Protein abundance in human U2OS osteosarcoma cells treated with DMSO vehicle (1 to 236 of 6630)

U2OS is a human osteosarcoma cell line that is widely used in cell biology. These cells received 0.1% DMSO for 20 hours as the vehicle control in a study of a Keap1-targeting compound. They were then lysed in a detergent-rich buffer and their proteins measured by label-free data-independent mass spectrometry.

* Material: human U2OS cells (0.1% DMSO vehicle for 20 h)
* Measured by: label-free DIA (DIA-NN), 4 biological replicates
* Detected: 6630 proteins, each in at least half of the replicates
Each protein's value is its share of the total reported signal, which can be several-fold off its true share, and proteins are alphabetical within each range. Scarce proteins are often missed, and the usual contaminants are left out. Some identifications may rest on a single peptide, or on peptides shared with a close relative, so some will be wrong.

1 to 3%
Alpha-enolase (ENO1); Pyruvate kinase PKM (PKM); Tubulin beta chain (TUBB).

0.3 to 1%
Actin, cytoplasmic 1 (ACTB); Cofilin-1 (CFL1); Elongation factor 2 (EEF2); Filamin-A (FLNA); Glyceraldehyde-3-phosphate dehydrogenase (GAPDH); Heat shock protein HSP 90-beta (HSP90AB1); Heat shock cognate 71 kDa protein (HSPA8); Heat shock protein beta-1 (HSPB1); 60 kDa heat shock protein, mitochondrial (HSPD1); 10 kDa heat shock protein, mitochondrial (HSPE1); L-lactate dehydrogenase A chain (LDHA).
L-lactate dehydrogenase B chain (LDHB); Galectin-1 (LGALS1); Macrophage migration inhibitory factor (MIF); Nucleophosmin (NPM1); Protein disulfide-isomerase A3 (PDIA3); Profilin-1 (PFN1); Peptidyl-prolyl cis-trans isomerase A (PPIA); Peroxiredoxin-1 (PRDX1); Prothymosin alpha (PTMA); GTP-binding nuclear protein Ran (RAN); Large ribosomal subunit protein eL29 (RPL29).
Transgelin-2 (TAGLN2); Triosephosphate isomerase (TPI1); Vimentin (VIM); 14-3-3 protein zeta/delta (YWHAZ).

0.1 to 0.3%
Alpha-actinin-1 (ACTN1); Neuroblast differentiation-associated protein AHNAK (AHNAK); Fructose-bisphosphate aldolase A (ALDOA); Acidic leucine-rich nuclear phosphoprotein 32 family member A (ANP32A); Annexin A1 (ANXA1); Annexin A2 (ANXA2); Annexin A5 (ANXA5); Rho GDP-dissociation inhibitor 1 (ARHGDIA); ATP synthase F(1) complex subunit alpha, mitochondrial (ATP5F1A); ATP synthase F(1) complex subunit beta, mitochondrial (ATP5F1B); Barrier-to-autointegration factor (BANF1); Calreticulin (CALR); Adenylyl cyclase-associated protein 1 (CAP1); T-complex protein 1 subunit beta (CCT2); T-complex protein 1 subunit gamma (CCT3).
T-complex protein 1 subunit epsilon (CCT5); T-complex protein 1 subunit theta (CCT8); Cell division control protein 42 homolog (CDC42); Chloride intracellular channel protein 1 (CLIC1); Clathrin light chain A (CLTA); Clathrin heavy chain 1 (CLTC); Coactosin-like protein (COTL1); Cytochrome c oxidase subunit 4 isoform 1, mitochondrial (COX4I1); Cytochrome c oxidase subunit 5B, mitochondrial (COX5B); Citrate synthase, mitochondrial (CS); Cathepsin B (CTSB); Dehydrogenase/reductase SDR family member 2, mitochondrial (DHRS2); Elongation factor 1-beta (EEF1B2); Elongation factor 1-delta (EEF1D); Elongation factor 1-gamma (EEF1G).
Ezrin (EZR); Fatty acid-binding protein 5 (FABP5); Fatty acid synthase (FASN); Peptidyl-prolyl cis-trans isomerase FKBP1A (FKBP1A); Filamin-C (FLNC); Glucose-6-phosphate 1-dehydrogenase (G6PD); Neutral alpha-glucosidase AB (GANAB); Glutathione S-transferase omega-1 (GSTO1); Glutathione S-transferase P (GSTP1); Histone H1.0 (H1-0); Histone H1.2 (H1-2); Histone H1.4 (H1-4); High mobility group protein B1 (HMGB1); Heterogeneous nuclear ribonucleoproteins A2/B1 (HNRNPA2B1); Heterogeneous nuclear ribonucleoprotein F (HNRNPF).
Heterogeneous nuclear ribonucleoprotein H (HNRNPH1); Heterogeneous nuclear ribonucleoprotein K (HNRNPK); Heterogeneous nuclear ribonucleoprotein U (HNRNPU); Heat shock protein HSP 90-alpha (HSP90AA1); Endoplasmin (HSP90B1); Endoplasmic reticulum chaperone BiP (HSPA5); Integrin beta-1 (ITGB1); Importin subunit beta-1 (KPNB1); Lysosome-associated membrane glycoprotein 1 (LAMP1); LIM and SH3 domain protein 1 (LASP1); Prelamin-A/C (LMNA); Lamin-B1 (LMNB1); Melanoma-associated antigen 4 (MAGEA4); Malate dehydrogenase, cytoplasmic (MDH1); Malate dehydrogenase, mitochondrial (MDH2).
Moesin (MSN); Myosin-9 (MYH9); Myosin light polypeptide 6 (MYL6); Unconventional myosin-Ic (MYO1C); Nucleosome assembly protein 1-like 1 (NAP1L1); Nucleolin (NCL); Nicotinamide N-methyltransferase (NNMT); Non-POU domain-containing octamer-binding protein (NONO); Protein disulfide-isomerase (P4HB); Parkinson disease protein 7 (PARK7); Poly(rC)-binding protein 1 (PCBP1); Poly(rC)-binding protein 2 (PCBP2); Proliferating cell nuclear antigen (PCNA); Protein disulfide-isomerase A6 (PDIA6); Phosphatidylethanolamine-binding protein 1 (PEBP1).
6-phosphogluconate dehydrogenase, decarboxylating (PGD); Phosphoglycerate kinase 1 (PGK1); Peptidyl-prolyl cis-trans isomerase B (PPIB); Peroxiredoxin-6 (PRDX6); Prosaposin (PSAP); Prostaglandin E synthase 3 (PTGES3); Glutamine--tRNA ligase (QARS1); Ran-specific GTPase-activating protein (RANBP1); RNA-binding motif protein, X chromosome (RBMX); Large ribosomal subunit protein uL16 (RPL10); Large ribosomal subunit protein uL1 (RPL10A); Large ribosomal subunit protein uL11 (RPL12); Large ribosomal subunit protein eL13 (RPL13); Large ribosomal subunit protein uL22 (RPL17); Large ribosomal subunit protein eL18 (RPL18).
Large ribosomal subunit protein eL22 (RPL22); Large ribosomal subunit protein uL14 (RPL23); Large ribosomal subunit protein uL23 (RPL23A); Large ribosomal subunit protein uL15 (RPL27A); Large ribosomal subunit protein uL3 (RPL3); Large ribosomal subunit protein eL31 (RPL31); Large ribosomal subunit protein eL34 (RPL34); Large ribosomal subunit protein uL29 (RPL35); Large ribosomal subunit protein eL33 (RPL35A); Large ribosomal subunit protein uL4 (RPL4); Large ribosomal subunit protein uL18 (RPL5); Large ribosomal subunit protein eL6 (RPL6); Large ribosomal subunit protein uL30 (RPL7); Large ribosomal subunit protein eL8 (RPL7A); Large ribosomal subunit protein uL2 (RPL8).
Large ribosomal subunit protein uL10 (RPLP0); Large ribosomal subunit protein P1 (RPLP1); Large ribosomal subunit protein P2 (RPLP2); Small ribosomal subunit protein uS17 (RPS11); Small ribosomal subunit protein uS11 (RPS14); Small ribosomal subunit protein uS19 (RPS15); Small ribosomal subunit protein uS13 (RPS18); Small ribosomal subunit protein eS19 (RPS19); Small ribosomal subunit protein uS5 (RPS2); Small ribosomal subunit protein uS10 (RPS20); Small ribosomal subunit protein eS21 (RPS21); Small ribosomal subunit protein eS25 (RPS25); Small ribosomal subunit protein uS3 (RPS3); Small ribosomal subunit protein eS1 (RPS3A); Small ribosomal subunit protein uS7 (RPS5).
Small ribosomal subunit protein eS6 (RPS6); Small ribosomal subunit protein eS7 (RPS7); Small ribosomal subunit protein uS4 (RPS9); Protein S100-A2 (S100A2); Serpin H1 (SERPINH1); 14-3-3 protein sigma (SFN); Splicing factor, proline- and glutamine-rich (SFPQ); SH3 domain-binding glutamic acid-rich-like protein 3 (SH3BGRL3); Solute carrier family 25 member 3 (SLC25A3); ADP/ATP translocase 2 (SLC25A5); Superoxide dismutase [Cu-Zn] (SOD1); Stress-induced-phosphoprotein 1 (STIP1); Activated RNA polymerase II transcriptional coactivator p15 (SUB1); Transketolase (TKT); Thymosin beta-10 (TMSB10).
Tubulin beta-4B chain (TUBB4B); Thioredoxin (TXN); Ubiquitin-like modifier-activating enzyme 1 (UBA1); Vesicle-associated membrane protein-associated protein A (VAPA); Transitional endoplasmic reticulum ATPase (VCP); Non-selective voltage-gated ion channel VDAC2 (VDAC2); Y-box-binding protein 1 (YBX1); 14-3-3 protein beta/alpha (YWHAB); 14-3-3 protein epsilon (YWHAE); 14-3-3 protein gamma (YWHAG); 14-3-3 protein theta (YWHAQ).

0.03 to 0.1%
Acidic leucine-rich nuclear phosphoprotein 32 family member B (ANP32B); Calnexin (CANX); T-complex protein 1 subunit delta (CCT4); T-complex protein 1 subunit zeta (CCT6A); T-complex protein 1 subunit eta (CCT7); Chloride intracellular channel protein 4 (CLIC4); EGF-like repeat and discoidin I-like domain-containing protein 3 (EDIL3); Eukaryotic translation initiation factor 4B (EIF4B); Endoplasmic reticulum resident protein 29 (ERP29); Peptidyl-prolyl cis-trans isomerase FKBP4 (FKBP4); Filamin-B (FLNB); Fascin (FSCN1); Rab GDP dissociation inhibitor beta (GDI2); Lactoylglutathione lyase (GLO1); Glutaminase kidney isoform, mitochondrial (GLS); Glucose-6-phosphate isomerase (GPI); Histone H4 (H4C1).
Heterogeneous nuclear ribonucleoprotein A1 (HNRNPA1); Heterogeneous nuclear ribonucleoprotein D0 (HNRNPD); Heterogeneous nuclear ribonucleoprotein M (HNRNPM); Isocitrate dehydrogenase [NADP] cytoplasmic (IDH1); Interleukin-18 (IL18); Inosine-5'-monophosphate dehydrogenase 2 (IMPDH2); KH domain-containing, RNA-binding, signal transduction-associated protein 1 (KHDRBS1); C-1-tetrahydrofolate synthase, cytoplasmic (MTHFD1); Nuclear autoantigenic sperm protein (NASP); NPC intracellular cholesterol transporter 2 (NPC2); Nuclear ubiquitous casein and cyclin-dependent kinase substrate 1 (NUCKS1); Proliferation-associated protein 2G4 (PA2G4); Bifunctional phosphoribosylaminoimidazole carboxylase/phosphoribosylaminoimidazole succinocarboxamide synthetase (PAICS); Phosphoglycerate mutase 1 (PGAM1); Prohibitin 1 (PHB1); D-3-phosphoglycerate dehydrogenase (PHGDH); Plectin (PLEC).
Inorganic pyrophosphatase (PPA1); Peroxiredoxin-5, mitochondrial (PRDX5); Parathymosin (PTMS); Small ribosomal subunit protein RACK1 (RACK1); Large ribosomal subunit protein uL5 (RPL11); Large ribosomal subunit protein eL14 (RPL14); Large ribosomal subunit protein eL15 (RPL15); Large ribosomal subunit protein eL27 (RPL27); Small ribosomal subunit protein uS15 (RPS13); Small ribosomal subunit protein uS8 (RPS15A); Small ribosomal subunit protein uS9 (RPS16); Small ribosomal subunit protein uS12 (RPS23); Small ribosomal subunit protein eS28 (RPS28); Small ribosomal subunit protein eS8 (RPS8); Reticulon-4 (RTN4); Protein S100-A11 (S100A11); Protein SET (SET).
Serine hydroxymethyltransferase, mitochondrial (SHMT2); Small nuclear ribonucleoprotein Sm D2 (SNRPD2); Serine/arginine-rich splicing factor 2 (SRSF2); Stathmin (STMN1); Transgelin (TAGLN); Threonine--tRNA ligase 1, cytoplasmic (TARS1); T-complex protein 1 subunit alpha (TCP1); Tropomyosin alpha-3 chain (TPM3); Non-selective voltage-gated ion channel VDAC1 (VDAC1); X-ray repair cross-complementing protein 6 (XRCC6).

The most abundant proteins are the usual ones for a cultured adherent cell: glycolytic enzymes (PKM, ENO1, GAPDH, TPI1, LDHA), cytoskeletal proteins (tubulin, cofilin, vimentin, profilin, actin) and chaperones (HSPA8, HSP90AB1, HSPD1). Galectin-1 is also among the most abundant proteins.